Skp1 – S-phase kinase-associated protein 1 in Rattus norvegicus

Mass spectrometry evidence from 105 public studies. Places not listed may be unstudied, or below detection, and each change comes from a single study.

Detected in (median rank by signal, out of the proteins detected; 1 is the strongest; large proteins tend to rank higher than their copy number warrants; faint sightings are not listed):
* PC12 cells [rank 280 of 3600 (3 studies, 220 to 840)]
* trigeminal ganglion [rank 350 of 4800 (1 study)]
* cochlea [rank 230 of 2000 (1 study)]
* spinal dorsal horn [rank 220 of 1700 (1 study)]
* medial prefrontal cortex [rank 410 of 4500 (1 study)]
* brain [rank 400 of 3200 (9 studies, middle half 290 to 520)]
* hippocampus [rank 480 of 4400 (9 studies, middle half 390 to 610)]
* cortical neurons [rank 450 of 3300 (2 studies, 400 to 510)]
* testis [rank 450 of 3000 (4 studies, 240 to 640)]
* visual cortex [rank 370 of 1900 (1 study)]
* spinal cord [rank 640 of 5500 (4 studies, 280 to 770)]
* lung [rank 620 of 5100 (3 studies, 580 to 1300)]
* heart primordium [rank 750 of 7200 (1 study)]
* neocortex [rank 510 of 3300 (1 study)]
* neurointermediate lobe of pituitary [rank 770 of 7400 (2 studies, 560 to 980)]
* atrial cardiomyocytes [rank 630 of 4400 (1 study)]
* INS-1 832/13 cells [rank 540 of 3200 (1 study)]
* spleen [rank 500 of 2600 (1 study)]
* lateral septum [rank 620 of 3800 (1 study)]
* cerebellar white matter [rank 750 of 4900 (1 study)]
* retina [rank 280 of 690 (1 study)]
* muscle [rank 410 of 1400 (1 study)]
* primitive heart tube [rank 930 of 7100 (1 study)]
* ependymal cells [rank 400 of 1100 (1 study)]
* bronchoalveolar lavage fluid [rank 260 of 470 (1 study)]
* nucleus accumbens [rank 930 of 5900 (2 studies, 370 to 1500)]
* bone marrow mesenchymal stromal cells [rank 1000 of 7300 (1 study)]
* frontal cortex [rank 940 of 5800 (2 studies, 490 to 1400)]
* kidney tubules [rank 1000 of 5900 (1 study)]
* heart [rank 900 of 4000 (11 studies, middle half 710 to 1000)]
* INS-1E cells [rank 1100 of 6300 (2 studies, 740 to 1500)]
* cardiomyocytes [rank 860 of 3500 (4 studies, 550 to 1600)]
* astrocytes [rank 880 of 3700 (1 study)]
* cultured neuronal cells [rank 1200 of 6300 (1 study)]
* ovary [rank 720 of 2400 (1 study)]
* submandibular gland [rank 1000 of 4700 (1 study)]
* cardiac fibroblasts [rank 810 of 2800 (1 study)]
* cerebellum molecular layer [rank 1100 of 5100 (1 study)]
* medial amygdala [rank 1000 of 4500 (1 study)]
* spermatids [rank 1000 of 4200 (1 study)]
* right atrium [rank 1200 of 5700 (1 study)]
* glomerulus [rank 1300 of 6200 (1 study)]
* thymus [rank 1000 of 3800 (1 study)]
* NR8383 cells [rank 1000 of 3700 (2 studies, 730 to 1300)]
* skeletal muscle [rank 860 of 2600 (2 studies, 570 to 1100)]
* right ventricle [rank 950 of 3200 (2 studies, 700 to 1200)]
* heart left ventricle [rank 980 of 3300 (4 studies, 780 to 1000)]
* oligodendrocyte precursor cells [rank 990 of 3400 (1 study)]
* kidney [rank 1100 of 4000 (6 studies, 670 to 2000)]
* C6 cells [rank 660 of 1300 (1 study)]
* left atrium [rank 1400 of 5600 (1 study)]
* RCS cells [rank 1100 of 3400 (1 study)]
* Sertoli cells [rank 1300 of 4400 (1 study)]
* heart ventricle [rank 900 of 2100 (1 study)]
* NR8383 macrophages [rank 710 of 1300 (1 study)]
* left ventricle [rank 1500 of 5400 (1 study)]
* colon [rank 870 of 1800 (1 study)]
* liver [rank 1200 of 3100 (12 studies, middle half 990 to 1300)]
* primary hepatocytes [rank 1000 of 2200 (1 study)]
* INS-1 cells [rank 1600 of 5000 (1 study)]
* spermatocytes [rank 1600 of 4300 (1 study)]
* R28 cells [rank 2200 of 4200 (1 study)]

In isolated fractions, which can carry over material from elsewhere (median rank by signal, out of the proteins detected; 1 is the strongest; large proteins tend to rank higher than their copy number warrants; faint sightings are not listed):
* INS-1E cells, cytoplasm [rank 560 of 6800 (1 study)]
* PC12 cells, culture medium [rank 260 of 1200 (1 study)]
* frontal cortex, synaptosomes [rank 640 of 6700 (1 study)]
* prefrontal cortex, non-synaptic mitochondria [rank 270 of 960 (1 study)]
* prefrontal cortex, cytosol [rank 340 of 1200 (2 studies)]
* hippocampus, synaptoneurosomes [rank 700 of 3800 (1 study)]
* spermatids, manchette [rank 490 of 1700 (1 study)]
* striatum, membranes [rank 670 of 2400 (1 study)]
* INS-1E cells, nucleus [rank 1400 of 9300 (1 study)]
* liver, microsomes [rank 1500 of 5400 (1 study)]
* L6 myoblasts, membranes [rank 1800 of 6200 (1 study)]
* INS-1E cells, membranes [rank 2400 of 9300 (1 study)]

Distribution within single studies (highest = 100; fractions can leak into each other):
* brain 100, testis 80, kidney 36, spleen 35, down to liver 26
* testis 100, kidney 44, skeletal muscle 43, lung 40
* brain 100, testis 92, kidney 48, liver 35
* fractions of INS-1E cells: cytoplasm 100, nucleus 35, whole 28, membranes 10

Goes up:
* rat RCS chondrosarcoma cells; Torin1 vs untreated, wild type: 1.5x (n=4)

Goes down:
* rat INS-1E insulinoma cells; thapsigargin 200 nM (24 h) vs untreated: 1.4x (n=2)
* membrane-enriched fraction of rat L6 myoblast cell line differentiated into myotubes; 7-day myotubes vs undifferentiated myoblasts: 1.9x (n=3)

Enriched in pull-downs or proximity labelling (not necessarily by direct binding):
* GST-14-3-3 epsilon pull-downs from cortical neuron lysate of embryonic rats; wild-type 14-3-3 pull-down vs K49E mutant 14-3-3 pull-down, both with vehicle: quantified only in WT vehicle (n=3)
* RFP-Trap pull-downs from neonatal rat ventricular myocytes; PDE3A1-mCherry pull-down vs mCherry alone: quantified only in PDE3A1 bait (n=3)
* RFP-Trap pull-downs from neonatal rat ventricular myocytes; PDE3A2-mCherry pull-down vs mCherry alone: quantified only in PDE3A2 bait (n=3)

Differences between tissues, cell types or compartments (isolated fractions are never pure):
* Rattus norvegicus brain; synaptic vesicle fraction vs synaptosome fraction: 6.5x lower (n=3)
* Rattus norvegicus; brain vs liver: 2.9x higher (n=3)
* Rattus norvegicus INS-1E cells; cytoplasm vs total lysate: 2.8x higher (n=3)
* Rattus norvegicus INS-1E cells; membrane fraction vs total lysate: 2.6x lower (n=3)
* Rattus norvegicus; liver vs brain: 4.1x lower (n=8, technical repeats)
* Rattus norvegicus; testis vs liver, both fresh frozen: 3x higher (n=4)
* Rattus norvegicus; testis vs kidney: 2.3x higher (n=4)
* Rattus norvegicus; testis vs liver: 2.3x higher (n=3)